## Homo sapiens Plasma membrane calcium-transporting ATPase 3 (ATP2B3) [Q16720]

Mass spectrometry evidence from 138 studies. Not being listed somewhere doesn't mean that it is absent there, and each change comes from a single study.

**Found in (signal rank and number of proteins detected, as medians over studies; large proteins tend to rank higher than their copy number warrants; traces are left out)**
  temporal lobe [rank 300 of 3800 (1 study)]
  occipital cortex [rank 310 of 3800 (1 study)]
  parietal cortex [rank 340 of 3700 (1 study)]
  prefrontal cortex [rank 510 of 5000 (2 studies, 430 to 580)]
  iPSC-derived endothelial cells [rank 650 of 6700 (1 study)]
  cerebral cortex [rank 630 of 5500 (5 studies, 290 to 820)]
  temporal cortex [rank 640 of 4800 (2 studies, 580 to 690)]
  perirhinal cortex [rank 680 of 4900 (1 study)]
  premotor cortex [rank 600 of 3700 (1 study)]
  entorhinal cortex [rank 710 of 4800 (1 study)]
  appendix [rank 460 of 2000 (1 study)]
  CA1 region of hippocampus [rank 760 of 5300 (1 study)]
  cerebellum [rank 650 of 3700 (5 studies, 360 to 780)]
  substantia nigra [rank 810 of 4800 (3 studies, 560 to 1500)]
  hippocampus [rank 820 of 4100 (4 studies, 440 to 1000)]
  cerebellar cortex [rank 510 of 1500 (1 study)]
  motor cortex [rank 770 of 3000 (1 study)]
  frontal cortex [rank 850 of 3700 (5 studies, 380 to 1900)]
  dorsolateral prefrontal cortex [rank 790 of 2800 (1 study)]
  medulla oblongata [rank 800 of 2900 (1 study)]
  hippocampal graft (Homo sapiens with Mus musculus) [rank 1400 of 7600 (1 study)]
  brain [rank 1200 of 4700 (5 studies, 270 to 2900)]
  white matter [rank 1000 of 3600 (3 studies, 180 to 2100)]
  decidua [rank 880 of 1900 (1 study)]
  seminal vesicle [rank 940 of 1800 (1 study)]
  SW1463 cells [rank 2200 of 8600 (1 study)]
  KCNR cells [rank 2200 of 8700 (1 study)]
  testis [rank 1100 of 2000 (1 study)]
  dentate gyrus [rank 1700 of 4900 (1 study)]
  NB1 cells [rank 2200 of 8300 (2 studies, 2200 to 2300)]
  placental villi (Homo sapiens with Zika virus) [rank 1400 of 3200 (1 study)]
  iris [rank 1300 of 2800 (1 study)]
  HFF-1 cells [rank 1800 of 5400 (3 studies, 1500 to 3700)]
  brainstem [rank 1600 of 4000 (1 study)]
  choroid plexus organoids [rank 2100 of 6300 (1 study)]
  HUVEC [rank 2300 of 7700 (2 studies, 2200 to 2400)]
  placental villi [rank 1500 of 3200 (1 study)]
  cortical organoids [rank 2300 of 6100 (1 study)]
  prostate [rank 1500 of 2500 (1 study)]
  COR-L24 cells [rank 2800 of 8500 (1 study)]
  olfactory bulb [rank 1700 of 3300 (1 study)]
  anus [rank 1500 of 2600 (1 study)]
  MAST109 cells [rank 2800 of 8700 (1 study)]
  foreskin fibroblasts [rank 2200 of 4800 (1 study)]
  mature monocyte-derived dendritic cells [rank 1900 of 3800 (1 study)]
  trophectoderm-like cells [rank 3000 of 8600 (1 study)]
  placenta [rank 1600 of 2500 (1 study)]
  meninges [rank 1600 of 2400 (1 study)]
  muscle-tendon tissue [rank 1800 of 3000 (1 study)]
  iPSC-derived astrocytes [rank 2800 of 6800 (2 studies, 2500 to 3100)]
  Mast97 cells [rank 3300 of 8700 (1 study)]
  monocyte-derived mature dendritic cells (Homo sapiens with Human alphaherpesvirus 2) [rank 2200 of 3800 (1 study)]
  sensorimotor cortex [rank 2000 of 3200 (1 study)]
  endometrium [rank 2300 of 4000 (1 study)]
  pheochromocytoma cells [rank 2200 of 3600 (1 study)]
  iPSC-derived cortical neurons [rank 2500 of 4600 (1 study)]
  MDA-MB-231 cells [rank 3600 of 9300 (3 studies, 3100 to 6500)]
  middle temporal gyrus [rank 2100 of 3200 (1 study)]
  spleen [rank 2100 of 3200 (1 study)]
  monocyte-derived mature dendritic cells [rank 2400 of 3900 (1 study)]
  A549 cells (Homo sapiens with Influenza A virus) [rank 2600 of 4600 (1 study)]
  iPSC-derived neurons [rank 3200 of 6900 (5 studies, 2100 to 3500)]
  embryoid bodies [rank 2700 of 4700 (1 study)]
  cerebral organoids [rank 3200 of 6800 (4 studies, 39 to 4500)]
  DLD-1 cells [rank 3800 of 9300 (2 studies, 3000 to 4600)]
  SH-SY5Y cells [rank 3700 of 8700 (5 studies, 2500 to 4900)]
  colon goblet cells [rank 3300 of 6800 (1 study)]
  adrenal gland [rank 2900 of 4900 (2 studies, 1400 to 4300)]
  patient-derived glioblastoma cells [rank 2700 of 4100 (1 study)]
  Merkel cell carcinoma xenograft tumor (Homo sapiens with Mus musculus) [rank 4500 of 11000 (1 study)]
  hepatocytes [rank 3100 of 5200 (1 study)]
  intermediate monocytes [rank 2800 of 4100 (1 study)]
  transplanted colon organoids [rank 3600 of 6700 (1 study)]
  D283 Med cells [rank 4300 of 9600 (1 study)]
  iPSC-derived macrophages [rank 4300 of 9100 (1 study)]
  aortic smooth muscle cells [rank 3300 of 5300 (1 study)]
  MelJuSo cells [rank 3700 of 6700 (1 study)]
  colon organoids [rank 3900 of 7500 (1 study)]
  induced neurons [rank 4000 of 7600 (3 studies, 950 to 5100)]
  SEM cells [rank 4100 of 8100 (1 study)]
  liver [rank 3500 of 5900 (2 studies, 3100 to 3900)]
  HEK293T cells [rank 3600 of 6200 (3 studies, 3400 to 3800)]
  craniopharyngioma [rank 3500 of 5300 (1 study)]
  HCT116 cells [rank 4800 of 9000 (1 study)]
  A375 cells [rank 4900 of 9000 (1 study)]
  midbrain organoids [rank 4100 of 6300 (1 study)]
  SKOV3-IP1 cells [rank 4100 of 6300 (1 study)]
  medulloblastoma [rank 4600 of 7200 (1 study)]
  pancreas [rank 4300 of 6200 (1 study)]
  pancreatic cancer cells [rank 4400 of 6300 (1 study)]
  MCF7 and T47D cells [rank 4800 of 7400 (1 study)]
  patient-derived tumoroids [rank 4600 of 6600 (1 study)]
  BE(2)-C cells [rank 5000 of 7400 (1 study)]
  OCI-Ly1 cells [rank 5400 of 7900 (1 study)]
  iPSC-derived cardiomyocytes [rank 7000 of 11000 (1 study)]

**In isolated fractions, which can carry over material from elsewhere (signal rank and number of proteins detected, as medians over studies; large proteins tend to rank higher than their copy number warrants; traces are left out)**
  middle frontal gyrus, membranes [rank 120 of 1700 (1 study)]
  brain white matter, myelin [rank 230 of 4600 (1 study)]
  brain, extracellular vesicles [rank 180 of 2400 (2 studies, 140 to 220)]
  cerebral cortex, synaptoneurosomes [rank 390 of 5400 (1 study)]
  prefrontal cortex, large extracellular vesicles [rank 230 of 1100 (1 study)]
  frontal cortex, extracellular matrix [rank 220 of 900 (1 study)]
  angular gyrus, sarkosyl-insoluble fraction [rank 650 of 7500 (1 study)]
  cerebrospinal fluid, extracellular vesicles [rank 380 of 1300 (1 study)]
  neuroblastoma xenograft, plasma membrane [rank 710 of 4300 (1 study)]
  angular gyrus, Sarkosyl-soluble fraction [rank 800 of 4000 (1 study)]
  NBL-S cells, plasma membrane [rank 920 of 4800 (1 study)]
  white matter, extracellular vesicles [rank 860 of 3500 (1 study)]
  NB-EBC1 cells, plasma membrane [rank 1100 of 5000 (1 study)]
  spinal cord, synaptoneurosomes [rank 1200 of 5500 (1 study)]
  IMR-5 cells, plasma membrane [rank 1100 of 4500 (1 study)]
  NLF cells, plasma membrane [rank 1300 of 4300 (1 study)]
  retina, RIPA buffer extract [rank 1300 of 4600 (1 study)]
  NGP cells, plasma membrane [rank 1600 of 5500 (1 study)]

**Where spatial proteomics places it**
  mitochondrion (UniProt gives cell membrane and presynaptic cell membrane) [NCI-H2009 cells]
  mitochondrial membrane (UniProt gives cell membrane and presynaptic cell membrane) [HCC827 cells]
  plasma membrane [iNeurons]

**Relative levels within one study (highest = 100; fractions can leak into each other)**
  COR-L24 cells 100, TT cells 11, SU.86.86 cells 7, KYSE-270 cells 5
  GIN31 cells membranes 100, GIN28 cells membranes 92, GIN8 cells membranes 54

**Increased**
  doxycycline-induced EWSR1-FLI1 knockdown vs untreated, in human A673 Ewing sarcoma cells with doxycycline-inducible EWSR1-FLI1 shRNA: 2.3-fold (n=3)
  prototypic OROV BeAn infection vs mock, in brain organoids derived from human induced pluripotent stem cells: 2.4-fold (n=3)
  doxycycline-induced EWSR1-FLI1 knockdown vs untreated, in human CHLA-10 Ewing sarcoma cells with doxycycline-inducible EWSR1-FLI1 shRNA: 1.8-fold (n=3)
  cortical organoids (IDMA medium) vs undifferentiated iPSCs, in 10-week cortical organoids differentiated from human induced pluripotent stem cells vs human induced pluripotent stem cells (UCLiOO017-A-1 line): 3-fold (n=3)
  cortical organoids (BrainPhys medium) vs undifferentiated iPSCs, in 10-week cortical organoids differentiated from human induced pluripotent stem cells vs human induced pluripotent stem cells (UCLiOO017-A-1 line): 3-fold (n=3)
  60 days of differentiation vs undifferentiated stem cells, in human neocortex-derived neuroepithelial stem cell cultures: 2.2-fold (n=3)
  120 days of differentiation vs undifferentiated stem cells, in human neocortex-derived neuroepithelial stem cell cultures: 2.2-fold (n=2)
  embryoid bodies vs iPSCs, in embryoid bodies differentiated from human hi12 iPSCs vs human hi12 induced pluripotent stem cells: 2.3-fold (n=3)
  embryoid body differentiation vs undifferentiated stem cells, in embryoid bodies differentiated from human H9 embryonic stem cells vs human H9 embryonic stem cells: 1.5-fold (n=3)
  embryoid body differentiation vs undifferentiated stem cells, in embryoid bodies differentiated from human HS980 embryonic stem cells vs human HS980 embryonic stem cells: 4.1-fold (n=3)
  doxycycline-induced EWSR1-FLI1 knockdown vs untreated, in human EW-1 Ewing sarcoma cells with doxycycline-inducible EWSR1-FLI1 shRNA: 1.8-fold (n=3)
  doxycycline-induced EWSR1-FLI1 knockdown vs untreated, in human EW-22 Ewing sarcoma cells with doxycycline-inducible EWSR1-FLI1 shRNA: 1.5-fold (n=3)
  doxycycline-induced EWSR1-FLI1 knockdown vs untreated, in human EW-7 Ewing sarcoma cells with doxycycline-inducible EWSR1-FLI1 shRNA: 1.8-fold (n=3)
  TGFB1 (10 ng/mL, 48 h) vs untreated, in human HCCLM3 hepatocellular carcinoma cells: 1.8-fold (n=3)
  HA-tagged Orf9b expression vs mock, in TOM70 knockdown cells, in human HEK293 cells grown on galactose medium: quantified only in KD Orf9b (n=4)
  TSPAN2 overexpression vs CD63 overexpression, in extracellular vesicles from human HEK-293T cells: 1.5-fold (n=3)
  PHD2 and GSTP1 double knockout vs control, in human HT29 colorectal cancer cells: 1.8-fold (n=3)
  serum starvation (0.01% FBS, 1 day) vs complete medium, in proliferative early-passage human IMR90 lung fibroblasts: 3.3-fold (n=3)
  Ngn2-induced neurons (18 days) vs hiPSCs, in human hiPSC-derived Ngn2-induced neurons vs human hiPSCs: 16-fold (n=2)
  9 days of differentiation vs undifferentiated iPSCs, in human iPSC-derived NGN2-induced glial-free excitatory neurons (igNeurons) differentiated from iPSCs: 3.7-fold (n=3)
  day 7 of neuronal induction vs undifferentiated iPSCs, in human iPSC-derived cells carrying doxycycline-inducible NGN2, cultured feeder-free: quantified only in Day 7 neurons (n=3)
  day 14 of neuronal induction vs undifferentiated iPSCs, in human iPSC-derived cells carrying doxycycline-inducible NGN2, cultured feeder-free: quantified only in Day 14 neurons (n=3)
  day 7 of neuronal differentiation vs undifferentiated iPSCs, in human KOLF2.1J iPSCs differentiated into neurons in culture: 2.7-fold (n=5)
  day 21 of neuronal differentiation vs undifferentiated iPSCs, in human KOLF2.1J iPSCs differentiated into neurons in culture: 1.5-fold (n=5)
  day 28 of neuronal differentiation vs undifferentiated iPSCs, in human KOLF2.1J iPSCs differentiated into neurons in culture: 2.7-fold (n=5)
  day 4 of differentiation vs day 0 iPSCs, in human Ff-I01 iPSCs differentiated into hepatocyte-like cells in 2D culture: 2.1-fold (n=2)
  day 7 of differentiation vs day 0 iPSCs, in human Ff-I01 iPSCs differentiated into hepatocyte-like cells in 2D culture: 2.3-fold (n=3)
  day 9 of differentiation vs day 0 iPSCs, in human Ff-I01 iPSCs differentiated into hepatocyte-like cells in 2D culture: 2.8-fold (n=3)
  day 11 of differentiation vs day 0 iPSCs, in human Ff-I01 iPSCs differentiated into hepatocyte-like cells in 2D culture: 3-fold (n=3); this study has 3 more such comparisons
  day 15 of differentiation vs day 0, wild type, in human LUHMES cells differentiated towards neurons in culture: quantified only in WT day 15 (n=3)
  doxycycline-induced EWSR1-FLI1 knockdown vs untreated, in human MHH-ES-1 Ewing sarcoma cells with doxycycline-inducible EWSR1-FLI1 shRNA: 2.1-fold (n=3)
  doxycycline-induced EWSR1-FLI1 knockdown vs untreated, in human RD-ES Ewing sarcoma cells with doxycycline-inducible EWSR1-FLI1 shRNA: 2.2-fold (n=3)
  CTCF degradation by IAA (48 h) vs untreated, in human SEM B-cell acute lymphoblastic leukemia cells carrying an auxin-inducible degron on CTCF: 1.6-fold (n=3)
  retinoic acid in 10% FBS for 6 days vs undifferentiated, in human SH-SY5Y neuroblastoma cells: 2.7-fold (n=3)
  retinoic acid in 3% FBS for 6 days vs undifferentiated, in human SH-SY5Y neuroblastoma cells: 3-fold (n=3)
  GPX1 shRNA knockdown vs non-targeting control shRNA, in human T-5H-FC#1 myxoid liposarcoma model cells transduced with lentiviral shRNA, grown as adherent monolayer cultures: 1.9-fold (n=3)
  hypospermatogenesis vs obstructive azoospermia with normal spermatogenesis, in formalin-fixed paraffin-embedded testis biopsies from men with azoospermia: 3.1-fold (n=9)
  Sertoli cell only syndrome vs obstructive azoospermia with normal spermatogenesis, in formalin-fixed paraffin-embedded testis biopsies from men with azoospermia: 4.4-fold (n=9)
  2% DMSO vs N2B27 medium without DMSO, in human naive pluripotent stem cells differentiated in 2D culture toward trophectoderm: 2.7-fold
  temozolomide for 3 days vs untreated, in human U251 glioblastoma cells under continuous temozolomide treatment: 1.9-fold (n=5)
  temozolomide for 6 days vs untreated, in human U251 glioblastoma cells under continuous temozolomide treatment: 2.3-fold (n=5)
  temozolomide for 10 days vs untreated, in human U251 glioblastoma cells under continuous temozolomide treatment: 2-fold (n=5)

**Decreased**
  L37AY40A mutant anastellin (30 µM, 24 h) vs untreated, in conditioned basal media from primary human coronary artery smooth muscle cells: 2.6-fold (n=3)
  ATG12 knockout vs wild type, in day-12 induced neurons derived from human H9 embryonic stem cells: 1.4-fold (n=4)
  ALKAL2 (24 h) vs untreated, in human NB1 neuroblastoma cells: 1.3-fold (n=2)
  12 h after enzymatic dissociation vs undissociated monolayer, in human induced pluripotent stem cell-derived retinal pigment epithelium monolayers: 1.6-fold (n=3)
  48 h after enzymatic dissociation vs undissociated monolayer, in human induced pluripotent stem cell-derived retinal pigment epithelium monolayers: 1.7-fold (n=3)
  reconditioning with whole blood vs decellularized, in tissue-engineered human veins: 1.7-fold (n=15)

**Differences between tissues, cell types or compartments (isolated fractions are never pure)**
  density fraction 7 (mitochondria-enriched EVs) vs fraction 4 (endo-lysosomal-enriched EVs), in extracellular vesicles isolated by density gradient from postmortem brain tissue of individuals with Alzheimer's disease: 1.6-fold lower (n=8)
  density fraction 8 vs fraction 1, in extracellular vesicles isolated by density gradient from postmortem brain tissue of individuals with Alzheimer's disease: 1.8-fold lower (n=5)
  blood vessels vs alveoli, in laser-microdissected formalin-fixed paraffin-embedded lung sections from people with idiopathic pulmonary fibrosis: 1.9-fold higher (n=3)
  white matter vs cortex in control brain, in laser-microdissected formalin-fixed post-mortem human brain tissue: 23-fold lower (n=3)

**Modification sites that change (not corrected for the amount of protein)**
  S1123 phosphorylation (Q16720): 30 min anti-IgM stimulation vs unstimulated, both with DMSO solvent, in human BL-2 Burkitt lymphoma cells: 2.7-fold higher (n=2)
  S1124 phosphorylation (Q16720): HBSS starvation (1 h) vs fed DMEM, in human A549 cells: 1.7-fold higher (n=6)